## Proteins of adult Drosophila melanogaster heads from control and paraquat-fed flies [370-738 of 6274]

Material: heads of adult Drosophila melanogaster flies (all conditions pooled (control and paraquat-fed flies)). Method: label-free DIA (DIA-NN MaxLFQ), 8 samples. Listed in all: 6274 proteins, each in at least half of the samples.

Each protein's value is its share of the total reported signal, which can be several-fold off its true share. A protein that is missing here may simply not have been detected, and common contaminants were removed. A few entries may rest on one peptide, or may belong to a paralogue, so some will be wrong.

Symbol	Name	Share (%)
RpS26	Small ribosomal subunit protein eS26	0.05
Sord1	Sorbitol dehydrogenase	0.05
Dmel\CG1648	Uncharacterized protein, isoform B	0.05
Sara	Zinc finger FYVE domain-containing protein	0.05
vib	Vibrator, isoform B	0.05
ND-B14	Complex I-B14	0.05
Dmel\CG9391	Inositol-1-monophosphatase	0.049
eEF1gamma	Elongation factor 1-gamma	0.049
Mitofilin	MICOS complex subunit Mic60	0.049
hts	Protein hu-li tai shao	0.049
Dmel\CG1907	Mitochondrial 2-oxoglutarate/malate carrier protein	0.049
stnB	Protein stoned-B	0.049
ND-B14.7	Complex I-B14.7	0.048
nebu	HL01062p	0.048
Hsc70-5	Heat shock 70 kDa protein cognate 5	0.048
prtp	Thioredoxin domain-containing protein 5 homolog	0.048
Apt1	palmitoyl-protein hydrolase	0.048
Rpt6	26S proteasome regulatory subunit 8	0.048
Hsdl2	Hydroxysteroid dehydrogenase-like protein 2	0.048
RpS18	Small ribosomal subunit protein uS13	0.047
ND-B14.5B	NADH dehydrogenase [ubiquinone] 1 subunit C2	0.047
CG14762-RA	MIP14966p	0.047
Jhbp13	GH20621p	0.047
RpL34a	60S ribosomal protein L34	0.047
FOHSDR	RH03309p	0.047
AGBE	1,4-alpha-glucan branching enzyme	0.046
Dmel\CG5973	HL01515p	0.046
Pka-R2	cAMP-dependent protein kinase type II regulatory subunit	0.046
Aldh7A1	Aldehyde dehydrogenase (NAD(+))	0.045
Prosalpha3	Proteasome subunit alpha type-4	0.045
Nrg	Neuroglian	0.045
Ace	Acetylcholinesterase	0.045
CG18661	UPF0585 protein CG18661	0.045
sqd	RNA-binding protein squid	0.045
lost	LD30155p	0.045
ACSL1	Long-chain-fatty-acid--CoA ligase	0.045
HIP/HIP-R	Hsc70-interacting protein 1	0.045
Dmel\CG5946	NADH-cytochrome b5 reductase	0.045
brp	Bruchpilot, isoform J	0.045
RpL31	Large ribosomal subunit protein eL31	0.044
mt:CoI	Cytochrome c oxidase subunit 1	0.044
AP-2mu	Adaptor protein complex 2, mu subunit, isoform A	0.044
colt	Congested-like trachea protein	0.044
Cmpk	UMP-CMP kinase	0.043
Dmel\CG32638	FI19011p1	0.043
Dmel\CG3609	Trans-1,2-dihydrobenzene-1,2-diol dehydrogenase	0.043
CG17896	Probable methylmalonate-semialdehyde/malonate-semialdehyde dehydrogenase [acylating], mitochondrial	0.043
Ahcy	Adenosylhomocysteinase	0.043
Jhbp14	BcDNA.GH05536	0.043
ogre	Innexin inx1	0.043
Pka-C1	cAMP-dependent protein kinase catalytic subunit 1	0.043
Syx1A	Syntaxin-1A	0.043
ND-20	Probable NADH dehydrogenase [ubiquinone] iron-sulfur protein 7, mitochondrial	0.043
Rpt1	26S proteasome regulatory subunit 7	0.042
Glys	Glycogen [starch] synthase	0.042
vir-1	FI07211p	0.042
lap	Phosphatidylinositol-binding clathrin assembly protein LAP	0.042
nwk	Protein nervous wreck	0.042
Cpr65Au	Cuticular protein 65Au, isoform A	0.042
Naa40	N-alpha-acetyltransferase 40	0.042
Dhpr	Dihydropteridine reductase	0.042
Jheh1	Epoxide hydrolase	0.042
Inos	Inositol-3-phosphate synthase	0.042
hoe1	FI04465p	0.041
RpS17	Small ribosomal subunit protein eS17	0.041
ben	Ubiquitin-conjugating enzyme E2 N	0.041
Dmel\CG6329	Protein quiver	0.041
ND-B15	Complex I-B15	0.041
RH61753p	MICOS complex subunit MIC10	0.041
AP-2sigma	AP complex subunit sigma	0.041
Nlp	Nucleoplasmin-like protein	0.041
Ar5	LD24679p	0.041
sls	Titin	0.041
bt	Bent, isoform F	0.041
Nacalpha	Nascent polypeptide-associated complex subunit alpha	0.041
Hsc70Cb	Hsc70Cb, isoform G	0.041
RabX4	Ras-related protein Rab-1	0.04
RpL5	Large ribosomal subunit protein uL18	0.04
Calr	Calreticulin	0.04
Ktl	GH08630p	0.04
Ak1	Adenylate kinase 1	0.04
Pfk	ATP-dependent 6-phosphofructokinase	0.04
Ak2	Adenylate kinase 2	0.04
CD98hc	CD98 heavy chain, isoform G	0.039
Grasp65	Grasp65	0.039
CanA-14F	Serine/threonine-protein phosphatase 2B catalytic subunit 3	0.039
Dmel\CG6330	GH09623p	0.039
anon-WO0172774.89	Uncharacterized protein, isoform A	0.039
e	Beta-alanyl-bioamine nonribosomal peptide synthetase ebony	0.039
pug	C-1-tetrahydrofolate synthase, cytoplasmic	0.039
fau	Protein anoxia up-regulated	0.039
Droj2	DnaJ-like-2, isoform A	0.039
ATPCL	ATP-citrate synthase	0.038
sea	Citrate transport protein	0.038
Prps	Ribose-phosphate diphosphokinase	0.038
Ank2	Ankyrin 2, isoform U	0.038
AcCoAS	Acetyl-coenzyme A synthetase	0.038
Chc	Clathrin heavy chain	0.038
Idgf6	Imaginal disk growth factor 6	0.038
ACC	Acetyl-CoA carboxylase	0.038
ScpX	Acetyl-CoA C-myristoyltransferase	0.038
Dmel\CG9150	Uncharacterized protein	0.037
glo	AT27789p	0.037
Cndp2	Carnosine dipeptidase 2, isoform A	0.037
RpL30	60S ribosomal protein L30	0.037
Acat1	Acetyl-CoA acetyltransferase 1, isoform A	0.037
CRMP	Collapsin response mediator protein	0.037
Dmel\CG11975	LD32381p	0.037
RpL38	Large ribosomal subunit protein eL38	0.037
Dmel\CG3566	Cytochrome b5	0.036
Zasp52	PDZ and LIM domain protein Zasp	0.036
Dmel\CG8778	SD19268p	0.036
Ech1		0.036
Dmel\CG44195	Uncharacterized protein	0.036
mEFTu1	Elongation factor Tu	0.036
Sfxn1-3	Sideroflexin-1-3	0.036
Sar1	small monomeric GTPase	0.036
RpL11	Large ribosomal subunit protein uL5	0.036
bic	Transcription factor BTF3	0.036
Cyp313a1	Probable cytochrome P450 313a1	0.036
Hsp23	Heat shock protein 23	0.036
RpL7	Large ribosomal subunit protein uL30	0.036
Dmel\CG5355	Prolyl endopeptidase	0.035
Ar4	LD24696p	0.035
Mtch	LD43650p	0.035
COX7A	Cytochrome c oxidase subunit 7A, mitochondrial	0.035
BEST:GH22856	4-alpha-glucanotransferase	0.035
Glt	Glutactin	0.035
Bacc	Bacchus	0.035
Mic26-27	MICOS complex subunit	0.035
Acsl	Acyl-CoA synthetase long-chain, isoform J	0.035
Eps-15	Epidermal growth factor receptor pathway substrate clone 15, isoform A	0.035
CT19744	Uncharacterized protein, isoform B	0.035
se	Pyrimidodiazepine synthase	0.035
Pp2A-29B	Serine/threonine-protein phosphatase PP2A 65 kDa regulatory subunit	0.035
Sps1	Inactive selenide, water dikinase-like protein	0.035
Rab2	Ras-related protein Rab-2	0.035
prom	Prominin, isoform D	0.035
Vha13	V-type proton ATPase subunit G	0.034
Nipsnap	Protein NipSnap	0.034
Cisd	CDGSH iron-sulfur domain protein	0.034
Prx2540-2	Peroxiredoxin 2540-2	0.034
Pep	Zinc finger protein on ecdysone puffs	0.034
sta	Small ribosomal subunit protein uS2	0.034
EndoB	Endophilin-A	0.034
nrv1	Sodium/potassium-transporting ATPase subunit beta-1	0.034
CG5532	Transmembrane protein 14 homolog	0.034
nAChRalpha6	Nicotinic acetylcholine receptor alpha6, isoform E	0.034
Pis	CDP-diacylglycerol--inositol 3-phosphatidyltransferase	0.034
RpL17	Large ribosomal subunit protein uL22	0.034
Moe	Moesin/ezrin/radixin homolog 1	0.034
Rab5	Ras-related protein Rab5	0.034
Aralar	Electrogenic aspartate/glutamate antiporter Aralar, mitochondrial	0.034
ND-ASHI	NADH dehydrogenase [ubiquinone] 1 beta subcomplex subunit 8, mitochondrial	0.033
ND-30	NADH dehydrogenase [ubiquinone] iron-sulfur protein 3, mitochondrial	0.033
CtsL1	Cathepsin L1	0.033
GC1	Glutamate carrier 1, isoform A	0.033
Flo2	Flotillin-2	0.033
mts	Serine/threonine-protein phosphatase PP2A	0.033
atilla	Protein quiver	0.033
GstO2	Glutathione S transferase O2, isoform A	0.033
Dmel\CG5618	LP10922p	0.033
Vap33	LD30122p	0.033
Pgd	6-phosphogluconate dehydrogenase, decarboxylating	0.033
CG9132	NECAP-like protein CG9132	0.032
antdh	Antdh	0.032
Tom20	LD34461p	0.032
Dmel\CG8888	GH26015p	0.032
dj-1beta	Protein dj-1beta	0.032
alpha-Est7	Carboxylic ester hydrolase	0.032
dlg1	Disks large 1 tumor suppressor protein	0.032
betaTub97EF	Tubulin beta chain	0.032
ND-SGDH	Complex I-SGDH	0.032
Irp-1B	Citrate hydro-lyase	0.032
Csp	DnaJ homolog subfamily C member 5 homolog	0.031
Obp99b	General odorant-binding protein 99b	0.031
Etf-QO	Electron transfer flavoprotein-ubiquinone oxidoreductase	0.031
Dmel\CG4598	Enoyl-CoA delta isomerase 1, mitochondrial	0.031
Vav	Protein vav	0.031
smt3	Small ubiquitin-related modifier	0.031
Prosalpha6	Proteasome subunit alpha type-1	0.031
VGlut	Vesicular glutamate transporter, isoform A	0.031
COX5A	Cytochrome c oxidase subunit 5A, mitochondrial	0.031
Uba1	Ubiquitin-activating enzyme E1	0.031
Hn	Protein henna	0.031
dnc	3',5'-cyclic-AMP phosphodiesterase, isoform I	0.031
GstE6	Glutathione S transferase E6	0.031
CG2176	VhaAC45-related protein, isoform B	0.031
Dmel\CG6983	Adipose-secreted signaling protein	0.031
Prosalpha7	Proteasome subunit alpha type-3	0.031
RhoGDI	Rho GDP-dissociation inhibitor 3	0.031
Atg8a	Autophagy-related 8a, isoform A	0.03
FeCh	Ferrochelatase, mitochondrial	0.03
Pka-R1	cAMP-dependent protein kinase type I regulatory subunit	0.03
alpha-Est5	Alpha-Esterase-5, isoform B	0.03
RpLP2	Large ribosomal subunit protein P2	0.03
ppl	Glycine cleavage system H protein, mitochondrial	0.03
ChAT	Choline O-acetyltransferase	0.03
CG7072	GEO11286p1	0.03
Ugt49B1	UDP-glucuronosyltransferase	0.03
Sec61beta	Protein transport protein Sec61 subunit beta	0.03
Uev1A	GEO06356p1	0.03
Treh	Trehalase	0.03
Dip-B	Dipeptidase B, isoform A	0.03
RpL15	Large ribosomal subunit protein eL15	0.03
RpL24	Large ribosomal subunit protein eL24	0.03
Trx2	Thioredoxin-2	0.03
CG42540	Band 7 protein CG42540	0.03
Cpr49Aa	Cuticular protein 49Aa	0.03
Col4a1	Collagen alpha-1(IV) chain	0.03
LamC	Lamin-C	0.03
RpLP0	Large ribosomal subunit protein uL10	0.029
SpdS	Spermidine synthase, isoform A	0.029
D2hgdh	D-2-hydroxyglutarate dehydrogenase, mitochondrial	0.029
Fdh	Alcohol dehydrogenase class-3	0.029
Arc1	Activity-regulated cytoskeleton associated protein 1	0.029
Nt5b	5' nucleotidase B, isoform G	0.029
Strn-Mlck	Stretchin-Mlck, isoform U	0.029
GILT1	GILT-like protein 1	0.029
brm	ATP-dependent helicase brm	0.029
Flo1	Flotillin-1	0.029
jbug	Jitterbug, isoform N	0.029
Sccpdh1	AT14148p	0.029
Dmel\CG13220	GEO09659p1	0.029
Ran	GTP-binding nuclear protein Ran	0.028
gammaSnap1	Gamma-soluble NSF attachment protein	0.028
Rpn3	Probable 26S proteasome non-ATPase regulatory subunit 3	0.028
Dic1	BcDNA.GH02431	0.028
Dmel\CG1635	LD44914p	0.028
ctp	Dynein light chain 1, cytoplasmic	0.028
Nfs1	Cysteine desulfurase, mitochondrial	0.028
BcDNA:RH27395	Uncharacterized protein, isoform O	0.028
Cyp28d1	Probable cytochrome P450 28d1	0.028
P5cr-2	Pyrroline-5-carboxylate reductase	0.028
Bbd	Uncharacterized protein, isoform A	0.028
Cam	Calmodulin	0.028
Hex-A	Phosphotransferase	0.028
RpL27A	Large ribosomal subunit protein uL15	0.028
Vha100-2	V-type proton ATPase subunit a	0.028
blow	Blown fuse, isoform A	0.028
Tudor-SN	Staphylococcal nuclease domain-containing protein 1	0.028
Lsd-2	Lipid storage droplets surface-binding protein 2	0.028
Dmel\CG1674	Uncharacterized protein, isoform L	0.028
sgg	Protein kinase shaggy	0.028
Cyp6a20	Probable cytochrome P450 6a20	0.028
RpL8	Large ribosomal subunit protein uL2	0.028
Cyp9f2	Probable cytochrome P450 9f2	0.028
Rpn11	26S proteasome non-ATPase regulatory subunit 14	0.028
ND-PDSW	NADH dehydrogenase [ubiquinone] 1 beta subcomplex subunit 10	0.027
Pdxk	Pyridoxal kinase	0.027
Non2	LD45195p	0.027
CG9480	Uncharacterized protein, isoform B	0.027
Dmel\CG10098	LD30995p	0.027
Dmel\CG8915	FI18001p1	0.027
Dmel\CG10237	LD41874p	0.027
alphaSnap	Alpha-soluble NSF attachment protein	0.027
spoon	RE73736p	0.027
l(2)k09913	LD15586p	0.027
ND-B12	Complex I-B12	0.027
Dmel\CG42672	Ankyrin repeat-rich membrane spanning, isoform P	0.027
eIF2beta	Eukaryotic translation initiation factor 2 subunit 2	0.027
Sec61alpha	DSec61alpha	0.027
Jupiter	Microtubule-associated protein Jupiter	0.027
Acp65Aa	Adult cuticle protein 65Aa	0.027
pAbp	Polyadenylate-binding protein	0.027
eIF2gamma	Eukaryotic translation initiation factor 2 subunit 3	0.027
Gel	Gelsolin	0.027
yellow-c	Protein yellow	0.027
D1	Chromosomal protein D1	0.027
whd	Carnitine O-palmitoyltransferase	0.026
flr	Actin-interacting protein 1	0.026
Dmel\CG31313	GEO08217p1	0.026
GluProRS	Bifunctional glutamate/proline--tRNA ligase	0.026
CG10135	MIP06012p	0.026
Amph	Endophilin-A	0.026
l(3)80Fj	Lethal (3) 80Fj, isoform A	0.026
RpL28	Large ribosomal subunit protein eL28	0.026
Tsp42Ee	Tetraspanin	0.026
PIP4K	Phosphatidylinositol 5-phosphate 4-kinase, isoform A	0.026
Pkc98E	Protein kinase C	0.026
Cyp28a5	Probable cytochrome P450 28a5	0.026
CG8306	Putative fatty acyl-CoA reductase CG8306	0.026
Karybeta3	FI07923p	0.026
Hmu	Adipocyte plasma membrane-associated protein Hemomucin	0.025
Ras85D	Ras-like protein 1	0.025
SF2	Splicing factor, arginine/serine-rich 1	0.025
Hrb87F	Heterogeneous nuclear ribonucleoprotein 87F	0.025
Arlr	Endoribonuclease Arlr	0.025
Dmel\CG17816	Nuclear protein MDM1	0.025
Prosbeta2	Proteasome subunit beta	0.025
Dmel\CG1440	Bleomycin hydrolase	0.025
Rh50	Rh50, isoform D	0.025
tau	Microtubule-associated protein	0.025
flw	Serine/threonine-protein phosphatase beta isoform	0.025
Pur-alpha	Purine-rich binding protein-alpha, isoform B	0.025
Tsp96F	Tetraspanin	0.025
Chchd3	Coiled-coil-helix-coiled-coil-helix domain containing 3	0.025
Prosalpha1	Proteasome subunit alpha type-6	0.025
Dmel\CG9497	Uncharacterized protein, isoform A	0.025
Dmel\CG9331	Glyoxylate reductase/hydroxypyruvate reductase	0.025
tmod	Tropomodulin, isoform N	0.025
RpS5a	Small ribosomal subunit protein uS7A	0.025
Kank	Kank, isoform D	0.025
Dmel\CG6028	GH23390p	0.025
Tep4	Thioester-containing protein 4, isoform C	0.024
L2HGDH	L-2-hydroxyglutarate dehydrogenase, mitochondrial	0.024
Dmel\CG3397	GH17980p	0.024
shot	Short stop, isoform H	0.024
Su(P)	Microsomal prostaglandin E synthase 2	0.024
Sfxn2	Sideroflexin-2	0.024
Synd	Syndapin, isoform C	0.024
Dmel\CG10512	Uncharacterized protein, isoform A	0.024
Ugt49C1	UDP-glucuronosyltransferase	0.024
Akap200	A-kinase anchor protein 200	0.024
Dmel\CG5958	MIP26555p1	0.024
Gip	Putative hydroxypyruvate isomerase	0.024
Fatp1	Fatty acid transport protein 1, isoform F	0.024
smp-30	Regucalcin	0.024
Hel25E	ATP-dependent RNA helicase WM6	0.024
Dmel\CG13887	Endoplasmic reticulum transmembrane protein	0.024
Inx3	Innexin inx3	0.024
Scot	Succinyl-CoA:3-ketoacid-coenzyme A transferase, mitochondrial	0.024
Tctp	Translationally-controlled tumor protein homolog	0.024
Dmel\CG12171	RE01652p	0.024
AOX1	Aldehyde oxidase 1	0.024
Dmel\CG10550	Uncharacterized protein, isoform B	0.024
rdgB	Protein retinal degeneration B	0.024
Nckx30C	Sodium/potassium/calcium exchanger Nckx30C	0.024
primo-1	Low molecular weight phosphotyrosine protein phosphatase 1	0.024
MSBP	LD12946p	0.024
Cpr	NADPH--cytochrome P450 reductase	0.024
Rab7	Ras-related protein Rab7	0.023
Gyg	Glycogenin, isoform E	0.023
Sh3beta	SH3 domain-binding glutamic acid-rich protein homolog	0.023
Prat2	Amidophosphoribosyltransferase	0.023
Pripl4	Uncharacterized protein, isoform C	0.023
CtsK2	RH39096p	0.023
RpS8	Small ribosomal subunit protein eS8	0.023
Galt	Probable galactose-1-phosphate uridylyltransferase	0.023
GstT1	Glutathione S transferase T1	0.023
Mfe2	Peroxisomal multifunctional enzyme type 2	0.023
Mthfs	5-formyltetrahydrofolate cyclo-ligase	0.023
Calx	Na/Ca-exchange protein, isoform G	0.023
Galphas	G protein alpha s subunit	0.023
Vinc	Vinculin	0.023
Arp1	Actin-related protein 1	0.023
Dmel\CG7675	Uncharacterized protein, isoform B	0.023
Ppn	Papilin	0.023
Rpn7	26S proteasome non-ATPase regulatory subunit 6	0.023
Dhrs4	Dehydrogenase/reductase 4	0.023
Galk	GH11113p	0.023
Rpn1	26S proteasome non-ATPase regulatory subunit 2	0.022
ND-B16.6	Complex I-B16.6	0.022
Psa	Puromycin-sensitive aminopeptidase	0.022
elav	Protein elav	0.022
BEST:GH25016	RE42475p	0.022
Syp	Syncrip, isoform Q	0.022
Tmem214	AT01533p	0.022
Sccpdh2	RH49330p	0.022
Jheh2	Epoxide hydrolase	0.022
Psat	Phosphoserine aminotransferase	0.022
Prosbeta4	Proteasome subunit beta	0.022
Pfrx	6-phosphofructo-2-kinase	0.022
Dmel\CG11151	GEO07753p1	0.022
eIF4H1	Eukaryotic translation initiation factor 4H	0.022
babos	Babos, isoform A	0.022
RpS28b	Small ribosomal subunit protein eS28	0.022
Urod	Uroporphyrinogen decarboxylase	0.022
vkg	Viking, isoform A	0.022